# Saccharomyces cerevisiae TAT1 Valine/tyrosine/tryptophan amino-acid permease 1

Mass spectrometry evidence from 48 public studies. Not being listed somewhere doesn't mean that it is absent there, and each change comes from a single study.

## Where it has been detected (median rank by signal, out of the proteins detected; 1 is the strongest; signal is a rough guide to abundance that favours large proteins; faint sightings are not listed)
- cultured cells | no. 1500 of 3700 (34 studies, middle half 1200 to 2000)

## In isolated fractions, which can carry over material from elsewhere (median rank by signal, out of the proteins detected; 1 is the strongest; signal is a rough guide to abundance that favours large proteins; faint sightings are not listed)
- cultured cells, insoluble fraction | no. 180 of 3300 (1 study)
- cultured cells, ER membranes, Rtn1 immunoisolation | no. 340 of 2300 (1 study)
- cultured cells, vacuolar membrane | no. 370 of 2600 (1 study)
- cultured cells, 12,000 g pellet | no. 510 of 3600 (1 study)
- cultured cells, ER membranes, Elo3 immunoisolation | no. 390 of 2100 (1 study)
- cultured cells, nucleus | no. 520 of 3400 (1 study)
- cultured cells, 6,000 g pellet | no. 610 of 4000 (1 study)
- cultured cells, 3,000 g pellet | no. 750 of 3900 (1 study)
- cultured cells, 1,000 g pellet | no. 780 of 3900 (1 study)
- cultured cells, carbonate-washed membranes | no. 690 of 2900 (1 study)
- cultured cells, mitochondria | no. 790 of 2900 (2 studies, 770 to 800)
- cultured cells, 24,000 g pellet | no. 1000 of 3400 (1 study)
- cultured cells, chromatin | no. 1300 of 4600 (1 study)

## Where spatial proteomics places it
- plasma membrane | yeast cells

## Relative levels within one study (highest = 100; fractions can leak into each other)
- fractions of cultured cells: ER membranes, Rtn1 immunoisolation 100, carbonate-washed membranes 64, crude membranes 32, whole 16
- fractions of cultured cells: 6,000 g pellet 100, 12,000 g pellet 84, 3,000 g pellet 82, 1,000 g pellet 75, down to 78,000 g pellet 2

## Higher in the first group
- atg13 deletion vs wild type, both under nitrogen starvation, in Saccharomyces cerevisiae W303-derived yeast cells: 1.7x (n=3)
- atg13 pho81 double deletion vs wild type, both under nitrogen starvation, in Saccharomyces cerevisiae W303-derived yeast cells: 1.8x (n=3)
- oleate vs glucose as carbon source, in whole cells of Saccharomyces cerevisiae strain BY4741: quantified only in oleate (n=4)
- antimycin A vs no antimycin A, 20 h glucose starvation, in haploid Saccharomyces cerevisiae cells grown in SCD medium: 2.2x (n=4)

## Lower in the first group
- tunicamycin (4 h) vs untreated, in wild-type Saccharomyces cerevisiae cells grown in SCD medium: 1.9x (n=4)
- tunicamycin (4 h) vs untreated, in rpn4 deletion cells, in wild-type Saccharomyces cerevisiae cells grown in SCD medium: 1.6x (n=4)
- Zeocin vs untreated, in wild-type cells, in chromatin fraction of alpha-factor G1-arrested Saccharomyces cerevisiae cells: 1.4x (n=3)
- 10 h vs 0 h in sporulation medium, in diploid SK1 budding yeast cells: 2.2x (n=3)
- 2 h glycerol at 37°C vs glucose, wild type, in Saccharomyces cerevisiae BY4741 cells: 3.8x (n=4)
- 8 mM DTT (2 h) vs untreated, in whole-cell homogenate of Saccharomyces cerevisiae (strain SSY122) cells grown in SCD medium: 1.9x (n=3)
- 2 ug/ml tunicamycin (3 h) vs untreated, in whole-cell homogenate of Saccharomyces cerevisiae (strain SSY122) cells grown in SCD medium: 2.1x (n=3)
- glucose starvation in SC medium for 20 h vs exponential growth in glucose medium, in haploid Saccharomyces cerevisiae cells grown in SCD medium: 1.9x (n=4)
- prior heat shock vs no heat shock, 1 h glucose starvation, in haploid Saccharomyces cerevisiae cells grown in SCD medium: 2.6x (n=4)
- prior heat shock vs no heat shock, 20 h glucose starvation, in haploid Saccharomyces cerevisiae cells grown in SCD medium: 1.5x (n=4)
- prior heat shock vs no heat shock, 1 h glucose starvation with antimycin A, in haploid Saccharomyces cerevisiae cells grown in SCD medium: 1.8x (n=4)
- prior heat shock vs no heat shock, 20 h glucose starvation with antimycin A, in haploid Saccharomyces cerevisiae cells grown in SCD medium: 1.9x (n=4)
- 37 °C vs 23 °C in wild type, in mitochondria isolated from Saccharomyces cerevisiae YPH499 cells: 2.8x (n=4)

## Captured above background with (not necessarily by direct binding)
- TurboID-HA-Emc6 streptavidin pull-down vs TurboID-HA-Sbh1 control, both with ABOLISH, in streptavidin pull-downs from Saccharomyces cerevisiae cells expressing TurboID-HA-tagged proteins with the ABOLISH auxin-inducible degron system for the endogenous biotin ligase, grown with biotin and auxin: 11x (n=3)

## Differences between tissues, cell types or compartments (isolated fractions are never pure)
- Elo3-isolated ER membranes vs whole cell lysate, in Saccharomyces cerevisiae cells expressing Elo3 bait grown in SCD complete medium: 10x higher (n=3)
- Rtn1-isolated ER membranes vs whole cell lysate, in Saccharomyces cerevisiae cells expressing Rtn1 bait grown in SCD complete medium: 11x higher (n=3)

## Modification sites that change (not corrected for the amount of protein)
- S13 phosphorylation (P38085): 8 days of starvation vs exponential growth, both untreated, in Saccharomyces cerevisiae cells grown in SD medium: 39x lower (n=3)
- S13 phosphorylation (P38085): heat shock vs exponential growth, both untreated, in Saccharomyces cerevisiae cells grown in SD medium: 6.3x lower (n=3)
- S13 phosphorylation (P38085): nitrogen starvation vs exponential growth, wild type, in Saccharomyces cerevisiae wild-type cells grown in synthetic dextrose complete medium: 1.5x higher (n=6)
- S13 phosphorylation (P38085): starvation vs exponential growth, in Saccharomyces cerevisiae BY4741 cells: 150x lower (n=2)
- S18 phosphorylation (P38085): 8 days of starvation vs exponential growth, both untreated, in Saccharomyces cerevisiae cells grown in SD medium: 96x lower (n=3)
- S18 phosphorylation (P38085): heat shock vs exponential growth, both untreated, in Saccharomyces cerevisiae cells grown in SD medium: 6.6x lower (n=3)
- S18 phosphorylation (P38085): nitrogen starvation vs exponential growth, wild type, in Saccharomyces cerevisiae wild-type cells grown in synthetic dextrose complete medium: 2.4x lower (n=6)
- S18 phosphorylation (P38085): starvation vs exponential growth, in Saccharomyces cerevisiae BY4741 cells: 460x lower (n=2)
- S20 phosphorylation (P38085): rapamycin for 1 h vs untreated, in npr1 deletion cells, in Saccharomyces cerevisiae cells grown in synthetic dextrose complete medium: 4.7x lower (n=3)
- S20 phosphorylation (P38085): 8 days of starvation vs exponential growth, both untreated, in Saccharomyces cerevisiae cells grown in SD medium: 110x lower (n=3)
- S20 phosphorylation (P38085): nitrogen starvation vs exponential growth, wild type, in Saccharomyces cerevisiae wild-type cells grown in synthetic dextrose complete medium: 2.8x lower (n=6)
- S20 phosphorylation (P38085): starvation vs exponential growth, in Saccharomyces cerevisiae BY4741 cells: 120x lower (n=2)
- S44 phosphorylation (P38085): 8 days of starvation vs exponential growth, both untreated, in Saccharomyces cerevisiae cells grown in SD medium: quantified only in exponential untreated (n=3)
- S44 phosphorylation (P38085): heat shock vs exponential growth, both untreated, in Saccharomyces cerevisiae cells grown in SD medium: 2.5x lower (n=3)
- S44 phosphorylation (P38085): starvation vs exponential growth, in Saccharomyces cerevisiae BY4741 cells: quantified only in Exponential (n=2)
- S596 and/or S599 phosphorylation (P38085): starvation vs exponential growth, in Saccharomyces cerevisiae BY4741 cells: 46x lower (n=2)
- S80 phosphorylation (P38085): 8 days of starvation vs exponential growth, both untreated, in Saccharomyces cerevisiae cells grown in SD medium: quantified only in exponential untreated (n=3)
- S80 phosphorylation (P38085): heat shock vs exponential growth, both untreated, in Saccharomyces cerevisiae cells grown in SD medium: 5.5x lower (n=3)
- S80 phosphorylation (P38085): starvation vs exponential growth, in Saccharomyces cerevisiae BY4741 cells: quantified only in Exponential (n=2)
- S84 phosphorylation (P38085): heat shock vs exponential growth, both untreated, in Saccharomyces cerevisiae cells grown in SD medium: 2.6x lower (n=3)
- S84 phosphorylation (P38085): starvation vs exponential growth, in Saccharomyces cerevisiae BY4741 cells: 100x lower (n=2)
- T35 phosphorylation (P38085): nitrogen starvation vs exponential growth, wild type, in Saccharomyces cerevisiae wild-type cells grown in synthetic dextrose complete medium: 2x lower (n=6)
- T579 phosphorylation (P38085): nitrogen starvation vs exponential growth, wild type, in Saccharomyces cerevisiae wild-type cells grown in synthetic dextrose complete medium: 6x lower (n=6)
- T579 phosphorylation (P38085): starvation vs exponential growth, in Saccharomyces cerevisiae BY4741 cells: quantified only in Exponential (n=2)